# GDI2, Rab GDP dissociation inhibitor, Oryctolagus cuniculus [G1U8W6]

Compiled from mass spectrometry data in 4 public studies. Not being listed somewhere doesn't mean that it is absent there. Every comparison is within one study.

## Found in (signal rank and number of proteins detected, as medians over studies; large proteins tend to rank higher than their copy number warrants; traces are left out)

* liver; rank 100 of 800 (2 studies, 100 to 110)
* seminal plasma; rank 310 of 460 (1 study)

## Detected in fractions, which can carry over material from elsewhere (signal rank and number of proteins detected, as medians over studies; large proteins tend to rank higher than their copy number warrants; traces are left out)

* brain, extracellular vesicles; rank 270 of 1600 (1 study)